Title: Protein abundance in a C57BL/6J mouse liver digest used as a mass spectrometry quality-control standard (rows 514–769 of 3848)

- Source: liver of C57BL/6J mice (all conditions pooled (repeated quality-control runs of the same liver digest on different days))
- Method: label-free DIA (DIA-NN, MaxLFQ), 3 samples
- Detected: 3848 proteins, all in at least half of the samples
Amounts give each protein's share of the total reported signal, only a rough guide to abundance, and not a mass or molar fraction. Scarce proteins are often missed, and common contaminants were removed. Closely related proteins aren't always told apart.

Vdac2 (Non-selective voltage-gated ion channel VDAC2) [Q60930]: 0.034%; Rrbp1 (Ribosome-binding protein 1) [Q99PL5]: 0.034%; RTRAF (RNA transcription, translation and transport factor protein) [Q9CQE8]: 0.034%; Vim (Vimentin) [P20152]: 0.033%; Acy3 (N-acyl-aromatic-L-amino acid amidohydrolase (carboxylate-forming)) [Q91XE4]: 0.033%; Ugt3a2 (UDP-glucuronosyltransferase 3A2) [Q8JZZ0]: 0.033%; Cpt2 (Carnitine O-palmitoyltransferase 2, mitochondrial) [P52825]: 0.033%; Psma7 (Proteasome subunit alpha type-7) [Q9Z2U0]: 0.033%.
Calm1/Calm2/Calm3 (Calmodulin-1) [P0DP26]: 0.033%; Uqcr10 (Cytochrome b-c1 complex subunit 9) [Q8R1I1]: 0.033%; Ech1 (Delta(3,5)-Delta(2,4)-dienoyl-CoA isomerase, mitochondrial) [O35459]: 0.033%; Bckdha (2-oxoisovalerate dehydrogenase subunit alpha, mitochondrial) [P50136]: 0.033%; Pdhb (Pyruvate dehydrogenase E1 component subunit beta, mitochondrial) [Q9D051]: 0.033%; Dhrs1 (Dehydrogenase/reductase SDR family member 1) [Q99L04]: 0.033%; Psap (Prosaposin) [Q61207]: 0.033%; Actr2 (Actin-related protein 2) [P61161]: 0.033%.
Gulo (L-gulonolactone oxidase) [P58710]: 0.033%; Sec14l4 (SEC14-like protein 4) [Q8R0F9]: 0.032%; Hdhd3 (Haloacid dehalogenase-like hydrolase domain-containing protein 3) [Q9CYW4]: 0.032%; Eif5a (Eukaryotic translation initiation factor 5A-1) [P63242]: 0.032%; Cyp3a13 (Cytochrome P450 3A13) [Q64464]: 0.032%; Cmpk1 (UMP-CMP kinase) [Q9DBP5]: 0.032%; Nadk2 (NAD kinase 2, mitochondrial) [Q8C5H8]: 0.032%; Trap1 (Heat shock protein 75 kDa, mitochondrial) [Q9CQN1]: 0.032%.
Tpm3 (Tropomyosin alpha-3 chain) [P21107]: 0.032%; Actn4 (Alpha-actinin-4) [P57780]: 0.032%; Ddx3x (ATP-dependent RNA helicase DDX3X) [Q62167]: 0.032%; Cct2 (T-complex protein 1 subunit beta) [P80314]: 0.032%; H2-K1 (H-2 class I histocompatibility antigen, K-B alpha chain) [P01901]: 0.032%; Rpl39 (Large ribosomal subunit protein eL39) [P62892]: 0.031%; Psmb1 (Proteasome subunit beta type-1) [O09061]: 0.031%; Atp5mk (ATP synthase F(0) complex subunit k, mitochondrial) [Q78IK2]: 0.031%.
Q91V76 (Ester hydrolase C11orf54 homolog): 0.031%; Lman1 (Protein ERGIC-53) [Q9D0F3]: 0.031%; Slc25a15 (Mitochondrial ornithine transporter 1) [Q9WVD5]: 0.031%; Cyb5b (Cytochrome b5 type B) [Q9CQX2]: 0.031%; Ndufb1 (NADH dehydrogenase [ubiquinone] 1 beta subcomplex subunit 1) [P0DN34]: 0.031%; Nherf1 (Na(+)/H(+) exchange regulatory cofactor NHE-RF1) [P70441]: 0.031%; Dstn (Destrin) [Q9R0P5]: 0.031%; Rpn2 (Dolichyl-diphosphooligosaccharide--protein glycosyltransferase subunit 2) [Q9DBG6]: 0.031%.
Echdc1 (Ethylmalonyl-CoA decarboxylase) [Q9D9V3]: 0.031%; Mccc1 (Methylcrotonoyl-CoA carboxylase subunit alpha, mitochondrial) [Q99MR8]: 0.031%; Acot13 (Acyl-coenzyme A thioesterase 13) [Q9CQR4]: 0.03%; Rps15 (Small ribosomal subunit protein uS19) [P62843]: 0.03%; Sult2a1 (Sulfotransferase 2A1) [P52843]: 0.03%; Lypla1 (Acyl-protein thioesterase 1) [P97823]: 0.03%; Cyp2f2 (Cytochrome P450 2F2) [P33267]: 0.03%; Actr3 (Actin-related protein 3) [Q99JY9]: 0.03%.
Rnh1 (Ribonuclease inhibitor) [Q91VI7]: 0.03%; Dpyd (Dihydropyrimidine dehydrogenase [NADP(+)]) [Q8CHR6]: 0.03%; Psme2 (Proteasome activator complex subunit 2) [P97372]: 0.029%; Immt (MICOS complex subunit Mic60) [Q8CAQ8]: 0.029%; Cfl1 (Cofilin-1) [P18760]: 0.029%; Psma1 (Proteasome subunit alpha type-1) [Q9R1P4]: 0.029%; Pcca (Propionyl-CoA carboxylase alpha chain, mitochondrial) [Q91ZA3]: 0.029%; Ctsb (Cathepsin B) [P10605]: 0.029%.
Myl12b (Myosin regulatory light chain 12B) [Q3THE2]: 0.029%; Aox3 (Aldehyde oxidase 3) [G3X982]: 0.029%; Ttpa (Alpha-tocopherol transfer protein) [Q8BWP5]: 0.029%; Pa2g4 (Proliferation-associated protein 2G4) [P50580]: 0.029%; Psma6 (Proteasome subunit alpha type-6) [Q9QUM9]: 0.029%; Rps27l (Small ribosomal subunit protein eS27-like) [Q6ZWY3]: 0.029%; Slc38a3 (Sodium-coupled neutral amino acid transporter 3) [Q9DCP2]: 0.029%; Myl9 (Myosin regulatory light polypeptide 9) [Q9CQ19]: 0.029%.
Vwa5a (von Willebrand factor A domain-containing protein 5A) [Q99KC8]: 0.028%; Cyp2c37 (Cytochrome P450 2C37) [P56654]: 0.028%; Pccb (Propionyl-CoA carboxylase beta chain, mitochondrial) [Q99MN9]: 0.028%; Lrrc59 (Leucine-rich repeat-containing protein 59) [Q922Q8]: 0.028%; Psmb10 (Proteasome subunit beta type-10) [O35955]: 0.028%; Rps11 (Small ribosomal subunit protein uS17) [P62281]: 0.028%; Cct8 (T-complex protein 1 subunit theta) [P42932]: 0.028%; Pabpc1 (Polyadenylate-binding protein 1) [P29341]: 0.028%.
Echdc3 (Enoyl-CoA hydratase domain-containing protein 3, mitochondrial) [Q9D7J9]: 0.028%; Ethe1 (Persulfide dioxygenase ETHE1, mitochondrial) [Q9DCM0]: 0.028%; Ndufa8 (NADH dehydrogenase [ubiquinone] 1 alpha subcomplex subunit 8) [Q9DCJ5]: 0.028%; Cyp2a4 (Cytochrome P450 2A4) [P15392]: 0.028%; Gclc (Glutamate--cysteine ligase catalytic subunit) [P97494]: 0.028%; Pnpo (Pyridoxine-5'-phosphate oxidase) [Q91XF0]: 0.027%; Col1a2 (Collagen alpha-2(I) chain) [Q01149]: 0.027%; Hmgb1 (High mobility group protein B1) [P63158]: 0.027%.
Iqgap2 (Ras GTPase-activating-like protein IQGAP2) [Q3UQ44]: 0.027%; Rps23 (Small ribosomal subunit protein uS12) [P62267]: 0.027%; Rap1b (Ras-related protein Rap-1b) [Q99JI6]: 0.027%; Capza1 (F-actin-capping protein subunit alpha-1) [P47753]: 0.027%; Papss2 (Bifunctional 3'-phosphoadenosine 5'-phosphosulfate synthase 2) [O88428]: 0.027%; Hnrnpc (Heterogeneous nuclear ribonucleoproteins C1/C2) [Q9Z204]: 0.027%; Mtatp8 (ATP synthase F(0) complex subunit 8) [P03930]: 0.027%; Aadat (Kynurenine/alpha-aminoadipate aminotransferase, mitochondrial) [Q9WVM8]: 0.027%.
Hsp90aa1 (Heat shock protein HSP 90-alpha) [P07901]: 0.027%; Dhrs4 (Dehydrogenase/reductase SDR family member 4) [Q99LB2]: 0.026%; Hyou1 (Hypoxia up-regulated protein 1) [Q9JKR6]: 0.026%; Slc25a10 (Mitochondrial dicarboxylate carrier) [Q9QZD8]: 0.026%; Amacr (Alpha-methylacyl-CoA racemase) [O09174]: 0.026%; Canx (Calnexin) [P35564]: 0.026%; Dpp4 (Dipeptidyl peptidase 4) [P28843]: 0.026%; Gsta2 (Glutathione S-transferase A2) [P10648]: 0.026%.
Hsd17b12 (Very-long-chain 3-oxoacyl-CoA reductase) [O70503]: 0.026%; Stt3a (Dolichyl-diphosphooligosaccharide--protein glycosyltransferase subunit STT3A) [P46978]: 0.026%; Hnrnph1 (Heterogeneous nuclear ribonucleoprotein H) [O35737]: 0.026%; Cct5 (T-complex protein 1 subunit epsilon) [P80316]: 0.026%; Mccc2 (Methylcrotonoyl-CoA carboxylase beta chain, mitochondrial) [Q3ULD5]: 0.026%; Hsd17b8 ((3R)-3-hydroxyacyl-CoA dehydrogenase) [P50171]: 0.026%; Cct3 (T-complex protein 1 subunit gamma) [P80318]: 0.026%; Slc2a2 (Solute carrier family 2, facilitated glucose transporter member 2) [P14246]: 0.025%.
Rps24 (Small ribosomal subunit protein eS24) [P62849]: 0.025%; Ndufb5 (NADH dehydrogenase [ubiquinone] 1 beta subcomplex subunit 5, mitochondrial) [Q9CQH3]: 0.025%; Stt3b (Dolichyl-diphosphooligosaccharide--protein glycosyltransferase subunit STT3B) [Q3TDQ1]: 0.025%; Xdh (Xanthine dehydrogenase/oxidase) [Q00519]: 0.025%; Arpc4 (Actin-related protein 2/3 complex subunit 4) [P59999]: 0.025%; Cndp2 (Cytosolic non-specific dipeptidase) [Q9D1A2]: 0.025%; Ggcx (Vitamin K-dependent gamma-carboxylase) [Q9QYC7]: 0.025%; Naca (Nascent polypeptide-associated complex subunit alpha, muscle-specific form) [P70670]: 0.025%.
Akr7a2 (Aflatoxin B1 aldehyde reductase member 2) [Q8CG76]: 0.025%; Ddx39a (ATP-dependent RNA helicase DDX39A) [Q8VDW0]: 0.025%; Kynu (Kynureninase) [Q9CXF0]: 0.025%; Dync1h1 (Cytoplasmic dynein 1 heavy chain 1) [Q9JHU4]: 0.025%; Sult1d1 (Sulfotransferase 1 family member D1) [Q3UZZ6]: 0.025%; Echdc2 (Enoyl-CoA hydratase domain-containing protein 2, mitochondrial) [Q3TLP5]: 0.025%; Acad11 (Acyl-CoA dehydrogenase family member 11) [Q80XL6]: 0.024%; Atp1b1 (Sodium/potassium-transporting ATPase subunit beta-1) [P14094]: 0.024%.
Naprt (Nicotinate phosphoribosyltransferase) [Q8CC86]: 0.024%; Glyctk (Glycerate kinase) [Q8QZY2]: 0.024%; Ddah2 (Putative hydrolase DDAH2) [Q99LD8]: 0.024%; Dhcr7 (7-dehydrocholesterol reductase) [O88455]: 0.024%; Wdr1 (WD repeat-containing protein 1) [O88342]: 0.024%; Crot (Peroxisomal carnitine O-octanoyltransferase) [Q9DC50]: 0.024%; Ywhag (14-3-3 protein gamma) [P61982]: 0.024%; Sqor (Sulfide:quinone oxidoreductase, mitochondrial) [Q9R112]: 0.024%.
Nsdhl (Sterol-4-alpha-carboxylate 3-dehydrogenase, decarboxylating) [Q9R1J0]: 0.024%; Lonp1 (Lon protease homolog, mitochondrial) [Q8CGK3]: 0.024%; Myh10 (Myosin-10) [Q61879]: 0.024%; Psmc1 (26S proteasome regulatory subunit 4) [P62192]: 0.024%; Srsf2 (Serine/arginine-rich splicing factor 2) [Q62093]: 0.024%; Pon3 (Serum paraoxonase/lactonase 3) [Q62087]: 0.024%; Ndufb10 (NADH dehydrogenase [ubiquinone] 1 beta subcomplex subunit 10) [Q9DCS9]: 0.024%; Arpc2 (Actin-related protein 2/3 complex subunit 2) [Q9CVB6]: 0.024%.
Pcyt2 (Ethanolamine-phosphate cytidylyltransferase) [Q922E4]: 0.024%; Rbp1 (Retinol-binding protein 1) [Q00915]: 0.024%; Ttc38 (Tetratricopeptide repeat protein 38) [A3KMP2]: 0.023%; Hibch (3-hydroxyisobutyryl-CoA hydrolase, mitochondrial) [Q8QZS1]: 0.023%; Rpl9 (Large ribosomal subunit protein uL6) [P51410]: 0.023%; Eif2s1 (Eukaryotic translation initiation factor 2 subunit 1) [Q6ZWX6]: 0.023%; Cpox (Oxygen-dependent coproporphyrinogen-III oxidase, mitochondrial) [P36552]: 0.023%; Ndufb4 (NADH dehydrogenase [ubiquinone] 1 beta subcomplex subunit 4) [Q9CQC7]: 0.023%.
Ndufa2 (NADH dehydrogenase [ubiquinone] 1 alpha subcomplex subunit 2) [Q9CQ75]: 0.023%; Ndufc2 (NADH dehydrogenase [ubiquinone] 1 subunit C2) [Q9CQ54]: 0.023%; Psmc3 (26S proteasome regulatory subunit 6A) [O88685]: 0.023%; Serpina3m (Serine protease inhibitor A3M) [Q03734]: 0.023%; Gc (Vitamin D-binding protein) [P21614]: 0.023%; Tmed10 (Transmembrane emp24 domain-containing protein 10) [Q9D1D4]: 0.023%; Dnpep (Aspartyl aminopeptidase) [Q9Z2W0]: 0.023%; Xylb (Xylulose kinase) [Q3TNA1]: 0.023%.
Bsg (Basigin) [P18572]: 0.023%; Ddah1 (N(G),N(G)-dimethylarginine dimethylaminohydrolase 1) [Q9CWS0]: 0.023%; B2m (Beta-2-microglobulin) [P01887]: 0.023%; Auh (Methylglutaconyl-CoA hydratase, mitochondrial) [Q9JLZ3]: 0.023%; Hsd17b2 (Estradiol 17-beta-dehydrogenase 2) [P51658]: 0.023%; Galk2 (N-acetylgalactosamine kinase) [Q68FH4]: 0.023%; Fam162a (Protein FAM162A) [Q9D6U8]: 0.023%; Iyd (Iodotyrosine deiodinase 1) [Q9DCX8]: 0.022%.
Rab11b (Ras-related protein Rab-11B) [P46638]: 0.022%; Prkcsh (Glucosidase 2 subunit beta) [O08795]: 0.022%; H1-5 (Histone H1.5) [P43276]: 0.022%; Mmut (Methylmalonyl-CoA mutase, mitochondrial) [P16332]: 0.022%; Stip1 (Stress-induced-phosphoprotein 1) [Q60864]: 0.022%; Gls2 (Glutaminase liver isoform, mitochondrial) [Q571F8]: 0.022%; Cbr4 (3-oxoacyl-[acyl-carrier-protein] reductase) [Q91VT4]: 0.022%; Pcbp1 (Poly(rC)-binding protein 1) [P60335]: 0.022%.
Ndufv1 (NADH dehydrogenase [ubiquinone] flavoprotein 1, mitochondrial) [Q91YT0]: 0.022%; Srsf4 (Serine/arginine-rich splicing factor 4) [Q8VE97]: 0.022%; Dhfr (Dihydrofolate reductase) [P00375]: 0.022%; Nme1 (Nucleoside diphosphate kinase A) [P15532]: 0.022%; Coasy (Bifunctional coenzyme A synthase) [Q9DBL7]: 0.022%; Txnl1 (Thioredoxin-like protein 1) [Q8CDN6]: 0.022%; Abcd2 (ATP-binding cassette sub-family D member 2) [Q61285]: 0.022%; Ndufs2 (NADH dehydrogenase [ubiquinone] iron-sulfur protein 2, mitochondrial) [Q91WD5]: 0.022%.
Ralgapa2 (Ral GTPase-activating protein subunit alpha-2) [A3KGS3]: 0.022%; Coq9 (Ubiquinone biosynthesis protein COQ9, mitochondrial) [Q8K1Z0]: 0.021%; Atox1 (Copper transport protein ATOX1) [O08997]: 0.021%; Ap2s1 (AP-2 complex subunit sigma) [P62743]: 0.021%; Gsr (Glutathione reductase, mitochondrial) [P47791]: 0.021%; Cox7c (Cytochrome c oxidase subunit 7C, mitochondrial) [P17665]: 0.021%; Itpa (Inosine triphosphate pyrophosphatase) [Q9D892]: 0.021%; Acox2 (Peroxisomal acyl-coenzyme A oxidase 2) [Q9QXD1]: 0.021%.
Pgd (6-phosphogluconate dehydrogenase, decarboxylating) [Q9DCD0]: 0.021%; Gss (Glutathione synthetase) [P51855]: 0.021%; Txnrd1 (Thioredoxin reductase 1, cytoplasmic) [Q9JMH6]: 0.021%; Tdo2 (Tryptophan 2,3-dioxygenase) [P48776]: 0.021%; Amt (Aminomethyltransferase, mitochondrial) [Q8CFA2]: 0.021%; Khsrp (Far upstream element-binding protein 2) [Q3U0V1]: 0.021%; Tcp1 (T-complex protein 1 subunit alpha) [P11983]: 0.021%; Acad8 (Isobutyryl-CoA dehydrogenase, mitochondrial) [Q9D7B6]: 0.021%.
Cyp3a41a (Cytochrome P450 3A41) [Q9JMA7]: 0.021%; Calu (Calumenin) [O35887]: 0.021%; Hdlbp (Vigilin) [Q8VDJ3]: 0.021%; Psmb6 (Proteasome subunit beta type-6) [Q60692]: 0.021%; Acad10 (Acyl-CoA dehydrogenase family member 10) [Q8K370]: 0.021%; Lmna (Prelamin-A/C) [P48678]: 0.02%; Ndufa10 (NADH dehydrogenase [ubiquinone] 1 alpha subcomplex subunit 10, mitochondrial) [Q99LC3]: 0.02%; Myl6 (Myosin light polypeptide 6) [Q60605]: 0.02%.
Ogdh (2-oxoglutarate dehydrogenase complex component E1) [Q60597]: 0.02%; Rpl30 (Large ribosomal subunit protein eL30) [P62889]: 0.02%; Ppp2r1a (Serine/threonine-protein phosphatase 2A 65 kDa regulatory subunit A alpha isoform) [Q76MZ3]: 0.02%; Ddx17 (Probable ATP-dependent RNA helicase DDX17) [Q501J6]: 0.02%; Tars1 (Threonine--tRNA ligase 1, cytoplasmic) [Q9D0R2]: 0.02%; Cct4 (T-complex protein 1 subunit delta) [P80315]: 0.02%; Prodh (Proline dehydrogenase 1, mitochondrial) [Q9WU79]: 0.02%; Ndufa9 (NADH dehydrogenase [ubiquinone] 1 alpha subcomplex subunit 9, mitochondrial) [Q9DC69]: 0.02%.
Ndufs4 (NADH dehydrogenase [ubiquinone] iron-sulfur protein 4, mitochondrial) [Q9CXZ1]: 0.02%; Pzp (Pregnancy zone protein) [Q61838]: 0.02%; Eci3 (Enoyl-CoA delta isomerase 3, peroxisomal) [Q78JN3]: 0.02%; Pgrmc2 (Membrane-associated progesterone receptor component 2) [Q80UU9]: 0.019%; Nat8f2 (N-acetyltransferase family 8 member 2) [Q8CHQ9]: 0.019%; Cpt1a (Carnitine O-palmitoyltransferase 1, liver isoform) [P97742]: 0.019%; Col6a2 (Collagen alpha-2(VI) chain) [Q02788]: 0.019%; Arpc5 (Actin-related protein 2/3 complex subunit 5) [Q9CPW4]: 0.019%.
Rpl36 (Large ribosomal subunit protein eL36) [P47964]: 0.019%; Cycs (Cytochrome c, somatic) [P62897]: 0.019%; Rab1a (Ras-related protein Rab-1A) [P62821]: 0.019%; Pdlim5 (PDZ and LIM domain protein 5) [Q8CI51]: 0.019%; Cyp4a14 (Cytochrome P450 4A14) [O35728]: 0.019%; Rab7a (Ras-related protein Rab-7a) [P51150]: 0.019%; Mpc2 (Mitochondrial pyruvate carrier 2) [Q9D023]: 0.019%; Arpc3 (Actin-related protein 2/3 complex subunit 3) [Q9JM76]: 0.019%.
Mvp (Major vault protein) [Q9EQK5]: 0.019%; Fabp4 (Fatty acid-binding protein, adipocyte) [P04117]: 0.019%; Hnrnpa1 (Heterogeneous nuclear ribonucleoprotein A1) [P49312]: 0.019%; Pgls (6-phosphogluconolactonase) [Q9CQ60]: 0.019%; Syncrip (Heterogeneous nuclear ribonucleoprotein Q) [Q7TMK9]: 0.019%; Fam136a (Protein FAM136A) [Q9CR98]: 0.019%; Hnrnpab (Heterogeneous nuclear ribonucleoprotein A/B) [Q99020]: 0.019%; Rpl19 (Large ribosomal subunit protein eL19) [P84099]: 0.019%.
Psmb2 (Proteasome subunit beta type-2) [Q9R1P3]: 0.019%; Ca5a (Carbonic anhydrase 5A, mitochondrial) [P23589]: 0.019%; Eprs1 (Bifunctional glutamate/proline--tRNA ligase) [Q8CGC7]: 0.019%; Ptgr3 (Prostaglandin reductase-3) [Q8BGC4]: 0.018%; Snu13 (NHP2-like protein 1) [Q9D0T1]: 0.018%; Psmb4 (Proteasome subunit beta type-4) [P99026]: 0.018%; Serpina1d (Alpha-1-antitrypsin 1-4) [Q00897]: 0.018%; Pls3 (Plastin-3) [Q99K51]: 0.018%.
Ndufs7 (NADH dehydrogenase [ubiquinone] iron-sulfur protein 7, mitochondrial) [Q9DC70]: 0.018%; Hnrnpd (Heterogeneous nuclear ribonucleoprotein D0) [Q60668]: 0.018%; Sfxn3 (Sideroflexin-3) [Q91V61]: 0.018%; Iigp1 (Interferon-inducible GTPase 1) [Q9QZ85]: 0.018%; Aldoa (Fructose-bisphosphate aldolase A) [P05064]: 0.018%; Sptbn1 (Spectrin beta chain, non-erythrocytic 1) [Q62261]: 0.018%; Eif2s3x (Eukaryotic translation initiation factor 2 subunit 3, X-linked) [Q9Z0N1]: 0.018%; Aldh5a1 (Succinate-semialdehyde dehydrogenase, mitochondrial) [Q8BWF0]: 0.018%.
Copa (Coatomer subunit alpha) [Q8CIE6]: 0.018%; Ndufv2 (NADH dehydrogenase [ubiquinone] flavoprotein 2, mitochondrial) [Q9D6J6]: 0.018%; Gpt2 (Alanine aminotransferase 2) [Q8BGT5]: 0.018%; Gck (Hexokinase-4) [P52792]: 0.018%; Dad1 (Dolichyl-diphosphooligosaccharide--protein glycosyltransferase subunit DAD1) [P61804]: 0.018%; Pter (N-acetyltaurine hydrolase) [Q60866]: 0.018%; Eci2 (Enoyl-CoA delta isomerase 2) [Q9WUR2]: 0.018%; Vapa (Vesicle-associated membrane protein-associated protein A) [Q9WV55]: 0.018%.